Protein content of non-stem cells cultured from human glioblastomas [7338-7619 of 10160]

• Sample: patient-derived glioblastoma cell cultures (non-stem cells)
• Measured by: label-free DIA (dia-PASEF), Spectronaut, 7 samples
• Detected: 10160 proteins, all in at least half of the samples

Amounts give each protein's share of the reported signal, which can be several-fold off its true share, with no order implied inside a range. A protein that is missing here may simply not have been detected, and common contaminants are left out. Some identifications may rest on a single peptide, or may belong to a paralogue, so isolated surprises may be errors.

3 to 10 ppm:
Gene	Accession	Protein name
AATF	Q9NY61	Protein AATF
ABCA5	Q8WWZ7	Cholesterol transporter ABCA5
ABCA8	O94911	ABC-type organic anion transporter ABCA8
ABCC3	O15438	ATP-binding cassette sub-family C member 3
ADAM15	Q13444	Disintegrin and metalloproteinase domain-containing protein 15
ADAMTS13	Q76LX8	A disintegrin and metalloproteinase with thrombospondin motifs 13
ADCK1	Q86TW2	AarF domain-containing protein kinase 1
ADCY3	O60266	Adenylate cyclase type 3
AGT	P01019	Angiotensinogen
ALAS1	P13196	5-aminolevulinate synthase, non-specific, mitochondrial
ANGPTL2	Q9UKU9	Angiopoietin-related protein 2
AP4M1	O00189	AP-4 complex subunit mu-1
APAF1	O14727	Apoptotic protease-activating factor 1
ARHGAP32	A7KAX9	Rho GTPase-activating protein 32
ARHGEF16	Q5VV41	Rho guanine nucleotide exchange factor 16
ARID2	Q68CP9	AT-rich interactive domain-containing protein 2
ARID5B	Q14865	AT-rich interactive domain-containing protein 5B
ARNT2	Q9HBZ2	Aryl hydrocarbon receptor nuclear translocator 2
ARV1	Q9H2C2	Protein ARV1
ASAP3	Q8TDY4	Arf-GAP with SH3 domain, ANK repeat and PH domain-containing protein 3
ASB9	Q96DX5	Ankyrin repeat and SOCS box protein 9
ASTN2	O75129	Astrotactin-2
ATR	Q13535	Serine/threonine-protein kinase ATR
ATXN7	O15265	Ataxin-7
BHMT	Q93088	Betaine--homocysteine S-methyltransferase 1
BMPR1A	P36894	Bone morphogenetic protein receptor type-1A
BTBD1	Q9H0C5	BTB/POZ domain-containing protein 1
C19orf47	Q8N9M1	Uncharacterized protein C19orf47
C1QTNF3	Q9BXJ4	Complement C1q tumor necrosis factor-related protein 3
C6orf47	O95873	Uncharacterized protein C6orf47
CABLES1	Q8TDN4	CDK5 and ABL1 enzyme substrate 1
CBX4	O00257	E3 SUMO-protein ligase CBX4
CCDC102A	Q96A19	Coiled-coil domain-containing protein 102A
CCDC8	Q9H0W5	Coiled-coil domain-containing protein 8
CCNL2	Q96S94	Cyclin-L2
CEP63	Q96MT8	Centrosomal protein of 63 kDa
CHAF1A	Q13111	Chromatin assembly factor 1 subunit A
CHD1L	Q86WJ1	Chromodomain-helicase-DNA-binding protein 1-like
CHEK1	O14757	Serine/threonine-protein kinase Chk1
CIZ1	Q9ULV3	Cip1-interacting zinc finger protein
CMTM4	Q8IZR5	CKLF-like MARVEL transmembrane domain-containing protein 4
COA1	Q9GZY4	Cytochrome c oxidase assembly factor 1 homolog
COMTD1	Q86VU5	Catechol O-methyltransferase domain-containing protein 1
COQ8A	Q8NI60	Atypical kinase COQ8A, mitochondrial
COX14	Q96I36	Cytochrome c oxidase assembly protein COX14
CPM	P14384	Carboxypeptidase M
CPNE7	Q9UBL6	Copine-7
CREB3	O43889	Cyclic AMP-responsive element-binding protein 3
CREB3L1	Q96BA8	Cyclic AMP-responsive element-binding protein 3-like protein 1
CRY1	Q16526	Cryptochrome-1
CTCF	P49711	Transcriptional repressor CTCF
CYB561A3	Q8NBI2	Lysosomal membrane ascorbate-dependent ferrireductase CYB561A3
CYREN	Q9BWK5	Cell cycle regulator of non-homologous end joining
DCAF11	Q8TEB1	DDB1- and CUL4-associated factor 11
DDX56	Q9NY93	Probable ATP-dependent RNA helicase DDX56
DGUOK	Q16854	Deoxyguanosine kinase, mitochondrial
DHDDS	Q86SQ9	Dehydrodolichyl diphosphate synthase complex subunit DHDDS
DHX34	Q14147	Probable ATP-dependent RNA helicase DHX34
DNAJB14	Q8TBM8	DnaJ homolog subfamily B member 14
DPF1	Q92782	Zinc finger protein neuro-d4
DPH6	Q7L8W6	Diphthine--ammonia ligase
DSEL	Q8IZU8	Dermatan-sulfate epimerase-like protein
DTX2	Q86UW9	Probable E3 ubiquitin-protein ligase DTX2
EIF4E3	Q8N5X7	Eukaryotic translation initiation factor 4E type 3
ELL	P55199	RNA polymerase II elongation factor ELL
EMILIN2	Q9BXX0	EMILIN-2
ENTPD6	O75354	Ectonucleoside triphosphate diphosphohydrolase 6
EPHB3	P54753	Ephrin type-B receptor 3
EVI5	O60447	Ecotropic viral integration site 5 protein homolog
F2R	P25116	Proteinase-activated receptor 1
FAM133B	Q5BKY9	Protein FAM133B
FAM210A	Q96ND0	Protein FAM210A
FAM76B	Q5HYJ3	Protein FAM76B
FBXL15	Q9H469	F-box/LRR-repeat protein 15
FBXW11	Q9UKB1	F-box/WD repeat-containing protein 11
FBXW9	Q5XUX1	F-box/WD repeat-containing protein 9
FICD	Q9BVA6	Protein adenylyltransferase FICD
FRY	Q5TBA9	Protein furry homolog
FSHR	P23945	Follicle-stimulating hormone receptor
FSIP2	Q5CZC0	Fibrous sheath-interacting protein 2
FUT8	Q9BYC5	Alpha-(1,6)-fucosyltransferase
GBA2	Q9HCG7	Non-lysosomal glucosylceramidase
GDPD1	Q8N9F7	Lysophospholipase D GDPD1
GEMIN2	O14893	Gem-associated protein 2
GEMIN8	Q9NWZ8	Gem-associated protein 8
GLDC	P23378	Glycine dehydrogenase (decarboxylating), mitochondrial
GMNN	O75496	Geminin
GNL2	Q13823	Nucleolar GTP-binding protein 2
GNPTAB	Q3T906	N-acetylglucosamine-1-phosphotransferase subunits alpha/beta
GPRIN1	Q7Z2K8	G protein-regulated inducer of neurite outgrowth 1
GRAMD1C	Q8IYS0	Protein Aster-C
GTF2IRD2B	Q6EKJ0	General transcription factor II-I repeat domain-containing protein 2B
HACE1	Q8IYU2	E3 ubiquitin-protein ligase HACE1
HELLS	Q9NRZ9	Lymphoid-specific helicase
HERPUD2	Q9BSE4	Homocysteine-responsive endoplasmic reticulum-resident ubiquitin-like domain member 2 protein
HSPA1L	P34931	Heat shock 70 kDa protein 1-like
IFIH1	Q9BYX4	Interferon-induced helicase C domain-containing protein 1
IFT88	Q13099	Intraflagellar transport protein 88 homolog
IL17RA	Q96F46	Interleukin-17 receptor A
IL1RAP	Q9NPH3	Interleukin-1 receptor accessory protein
INSR	P06213	Insulin receptor
INTS8	Q75QN2	Integrator complex subunit 8
IP6K1	Q92551	Inositol hexakisphosphate kinase 1
ITGA4	P13612	Integrin alpha-4
ITGB1BP1	O14713	Integrin beta-1-binding protein 1
KAT7	O95251	Histone acetyltransferase KAT7
KAT8	Q9H7Z6	Histone acetyltransferase KAT8
KAZN	Q674X7	Kazrin
KCNAB2	Q13303	Voltage-gated potassium channel subunit beta-2
KCTD17	Q8N5Z5	BTB/POZ domain-containing protein KCTD17
KDM5B	Q9UGL1	Lysine-specific demethylase 5B
KHNYN	O15037	Protein KHNYN
KYNU	Q16719	Kynureninase
LIMK2	P53671	LIM domain kinase 2
MAGI2	Q86UL8	Membrane-associated guanylate kinase, WW and PDZ domain-containing protein 2
MAGI3	Q5TCQ9	Membrane-associated guanylate kinase, WW and PDZ domain-containing protein 3
MAU2	Q9Y6X3	MAU2 chromatid cohesion factor homolog
MAX	P61244	Protein max
MBD1	Q9UIS9	Methyl-CpG-binding domain protein 1
MED22	Q15528	Mediator of RNA polymerase II transcription subunit 22
MEF2A	Q02078	Myocyte-specific enhancer factor 2A
METTL17	Q9H7H0	Ribosome assembly protein METTL17, mitochondrial
MFSD3	Q96ES6	Major facilitator superfamily domain-containing protein 3
MFSD6	Q6ZSS7	Major facilitator superfamily domain-containing protein 6
MIEF1	Q9NQG6	Mitochondrial dynamics protein MIEF1
MMP16	P51512	Matrix metalloproteinase-16
MND1	Q9BWT6	Meiotic nuclear division protein 1 homolog
MRPL51	Q4U2R6	Large ribosomal subunit protein mL51
MTFMT	Q96DP5	Methionyl-tRNA formyltransferase, mitochondrial
MTFP1	Q9UDX5	Mitochondrial fission process protein 1
MTRR	Q9UBK8	Methionine synthase reductase
MYBL2	P10244	Myb-related protein B
MYO18B	Q8IUG5	Unconventional myosin-XVIIIb
NCBP3	Q53F19	Nuclear cap-binding protein subunit 3
NDC80	O14777	Kinetochore protein NDC80 homolog
NEK3	P51956	Serine/threonine-protein kinase Nek3
NHSL3	Q9P206	NHS-like protein 3
NME4	O00746	Nucleoside diphosphate kinase, mitochondrial
NOD1	Q9Y239	Nucleotide-binding oligomerization domain-containing protein 1
NOP14	P78316	Nucleolar protein 14
NPL	Q9BXD5	N-acetylneuraminate lyase
NPTX1	Q15818	Neuronal pentraxin-1
NSL1	Q96IY1	Kinetochore-associated protein NSL1 homolog
NSMCE4A	Q9NXX6	Non-structural maintenance of chromosomes element 4 homolog A
NSRP1	Q9H0G5	Nuclear speckle splicing regulatory protein 1
NUDT10	Q8NFP7	Diphosphoinositol polyphosphate phosphohydrolase 3-alpha
NUTM2D/NUTM2A	Q5VT03	NUT family member 2D
NVL	O15381	Nuclear valosin-containing protein-like
OAS1	P00973	2'-5'-oligoadenylate synthase 1
OMA1	Q96E52	Metalloendopeptidase OMA1, mitochondrial
PABIR1	Q96E09	PPP2R1A-PPP2R2A-interacting phosphatase regulator 1
PABIR2	Q7Z309	PABIR family member 2
PANK3	Q9H999	Pantothenate kinase 3
PARD6G	Q9BYG4	Partitioning defective 6 homolog gamma
PATJ	Q8NI35	InaD-like protein
PCDHB3	Q9Y5E6	Protocadherin beta-3
PCDHGA9	Q9Y5G4	Protocadherin gamma-A9
PDCD7	Q8N8D1	Programmed cell death protein 7
PDE4D	Q08499	3',5'-cyclic-AMP phosphodiesterase 4D
PGAP1	Q75T13	GPI inositol-deacylase
PGAP6	Q9HCN3	Post-GPI attachment to proteins factor 6
PHF10	Q8WUB8	PHD finger protein 10
PHF2	O75151	Lysine-specific demethylase PHF2
PIGN	O95427	GPI ethanolamine phosphate transferase 1
PISD	Q9UG56	Phosphatidylserine decarboxylase proenzyme, mitochondrial
PKHD1L1	Q86WI1	Fibrocystin-L
PLAGL2	Q9UPG8	Zinc finger protein PLAGL2
PLBD1	Q6P4A8	Phospholipase B-like 1
PLD1	Q13393	Phospholipase D1
PLPP4	Q5VZY2	Phospholipid phosphatase 4
PLPP7	Q8NBV4	Inactive phospholipid phosphatase 7
PLXDC1	Q8IUK5	Plexin domain-containing protein 1
PLXNB1	O43157	Plexin-B1
PMEPA1	Q969W9	Protein TMEPAI
PNPLA2	Q96AD5	Patatin-like phospholipase domain-containing protein 2
POLD3	Q15054	DNA polymerase delta subunit 3
POLE4	Q9NR33	DNA polymerase epsilon subunit 4
POLM	Q9NP87	DNA-directed DNA/RNA polymerase mu
POLR3C	Q9BUI4	DNA-directed RNA polymerase III subunit RPC3
POLR3E	Q9NVU0	DNA-directed RNA polymerase III subunit RPC5
POU2F1	P14859	POU domain, class 2, transcription factor 1
PRC1	O43663	Protein regulator of cytokinesis 1
PRR12	Q9ULL5	Proline-rich protein 12
PRR14	Q9BWN1	Proline-rich protein 14
PRR5L	Q6MZQ0	Proline-rich protein 5-like
PRUNE1	Q86TP1	Exopolyphosphatase PRUNE1
PSEN2	P49810	Presenilin-2
PSTPIP1	O43586	Proline-serine-threonine phosphatase-interacting protein 1
PTK2B	Q14289	Protein-tyrosine kinase 2-beta
PTP4A1	Q93096	Protein tyrosine phosphatase type IVA 1
PUS10	Q3MIT2	tRNA pseudouridine synthase Pus10
PYROXD2	Q8N2H3	Pyridine nucleotide-disulfide oxidoreductase domain-containing protein 2
RAB39B	Q96DA2	Ras-related protein Rab-39B
RAB9B	Q9NP90	Ras-related protein Rab-9B
RAD54L2	Q9Y4B4	Helicase ARIP4
RALGAPA2	Q2PPJ7	Ral GTPase-activating protein subunit alpha-2
RBMXL1	Q96E39	RNA binding motif protein, X-linked-like-1
RCL1	Q9Y2P8	RNA 3'-terminal phosphate cyclase-like protein
REXO4	Q9GZR2	RNA exonuclease 4
RFXANK	O14593	DNA-binding protein RFXANK
RNASEH2A	O75792	Ribonuclease H2 subunit A
RNF13	O43567	E3 ubiquitin-protein ligase RNF13
RNFT1	Q5M7Z0	E3 ubiquitin-protein ligase RNFT1
RSBN1	Q5VWQ0	Lysine-specific demethylase 9
SCAI	Q8N9R8	Protein SCAI
SCNM1	Q9BWG6	Sodium channel modifier 1
SCO1	O75880	Protein SCO1 homolog, mitochondrial
SCRG1	O75711	Scrapie-responsive protein 1
SDR39U1	Q9NRG7	Epimerase family protein SDR39U1
SELENOH	Q8IZQ5	Selenoprotein H
SETDB1	Q15047	Histone-lysine N-methyltransferase SETDB1
SFTPB	P07988	Pulmonary surfactant-associated protein B
SGK3	Q96BR1	Serine/threonine-protein kinase Sgk3
SHROOM4	Q9ULL8	Protein Shroom4
SIK2	Q9H0K1	Serine/threonine-protein kinase SIK2
SIX5	Q8N196	Homeobox protein SIX5
SKA3	Q8IX90	Spindle and kinetochore-associated protein 3
SLC25A42	Q86VD7	Mitochondrial coenzyme A transporter SLC25A42
SLC26A11	Q86WA9	Sodium-independent sulfate anion transporter
SLC35G2	Q8TBE7	Solute carrier family 35 member G2
SLC39A10	Q9ULF5	Zinc transporter ZIP10
SLC44A2	Q8IWA5	Choline transporter-like protein 2
SLC52A2	Q9HAB3	Solute carrier family 52, riboflavin transporter, member 2
SLCO3A1	Q9UIG8	Solute carrier organic anion transporter family member 3A1
SMPDL3A	Q92484	Cyclic GMP-AMP phosphodiesterase SMPDL3A
SMYD2	Q9NRG4	N-lysine methyltransferase SMYD2
SNAP47	Q5SQN1	Synaptosomal-associated protein 47
SP140L	Q9H930	Nuclear body protein SP140-like protein
SPAST	Q9UBP0	Spastin
SPATA31F1	Q6ZU69	Protein SPATA31F1
SPOUT1	Q5T280	28S rRNA (uridine-N(3))-methyltransferase
SPRYD3	Q8NCJ5	SPRY domain-containing protein 3
SREBF2	Q12772	Sterol regulatory element-binding protein 2
SRGAP3	O43295	SLIT-ROBO Rho GTPase-activating protein 3
ST3GAL1	Q11201	CMP-N-acetylneuraminate-beta-galactosamide-alpha-2,3-sialyltransferase 1
ST3GAL2	Q16842	CMP-N-acetylneuraminate-beta-galactosamide-alpha-2,3-sialyltransferase 2
SUCO	Q9UBS9	SUN domain-containing ossification factor
SULF2	Q8IWU5	Extracellular sulfatase Sulf-2
TAF12	Q16514	Transcription initiation factor TFIID subunit 12
TAF8	Q7Z7C8	Transcription initiation factor TFIID subunit 8
TASP1	Q9H6P5	Threonine aspartase 1
TBC1D22B	Q9NU19	TBC1 domain family member 22B
TBC1D25	Q3MII6	TBC1 domain family member 25
TBP	P20226	TATA-box-binding protein
TDP1	Q9NUW8	Tyrosyl-DNA phosphodiesterase 1
THSD4	Q6ZMP0	Thrombospondin type-1 domain-containing protein 4
THUMPD2	Q9BTF0	U6 snRNA (guanine-N(2))-methyltransferase THUMPD2
TIFA	Q96CG3	TRAF-interacting protein with FHA domain-containing protein A
TIMP4	Q99727	Metalloproteinase inhibitor 4
TMEM164	Q5U3C3	Transmembrane protein 164
TMEM181	Q9P2C4	Transmembrane protein 181
TMEM260	Q9NX78	Protein O-mannosyl-transferase TMEM260
TMEM94	Q12767	Transmembrane protein 94
TNFSF4	P23510	Tumor necrosis factor ligand superfamily member 4
TOP2B	Q02880	DNA topoisomerase 2-beta
TPX2	Q9ULW0	Targeting protein for Xklp2
TRAF5	O00463	TNF receptor-associated factor 5
TRAPPC14	Q8WVR3	Trafficking protein particle complex subunit 14
TRIM46	Q7Z4K8	Tripartite motif-containing protein 46
TRIM62	Q9BVG3	E3 ubiquitin-protein ligase TRIM62
TSR3	Q9UJK0	18S rRNA aminocarboxypropyltransferase
UBE2W	Q96B02	Ubiquitin-conjugating enzyme E2 W
UBXN2A	P68543	UBX domain-containing protein 2A
UNC13D	Q70J99	Protein unc-13 homolog D
USP17L2	Q6R6M4	Ubiquitin carboxyl-terminal hydrolase 17
USP20	Q9Y2K6	Ubiquitin carboxyl-terminal hydrolase 20
USP30	Q70CQ3	Ubiquitin carboxyl-terminal hydrolase 30
VPS54	Q9P1Q0	Vacuolar protein sorting-associated protein 54
VPS72	Q15906	Vacuolar protein sorting-associated protein 72 homolog
VRK2	Q86Y07	Serine/threonine-protein kinase VRK2
WDR3	Q9UNX4	WD repeat-containing protein 3
WDTC1	Q8N5D0	WD and tetratricopeptide repeats protein 1
YBEY	P58557	Endoribonuclease YbeY
ZBTB20	Q9HC78	Zinc finger and BTB domain-containing protein 20
ZCRB1	Q8TBF4	Zinc finger CCHC-type and RNA-binding motif-containing protein 1
ZDHHC3	Q9NYG2	Palmitoyltransferase ZDHHC3
ZNF143	P52747	Zinc finger protein 143
ZNF160	Q9HCG1	Zinc finger protein 160
ZNF277	Q9NRM2	Zinc finger protein 277
ZNF281	Q9Y2X9	Zinc finger protein 281
ZNF292	O60281	Zinc finger protein 292
ZNF800	Q2TB10	Zinc finger protein 800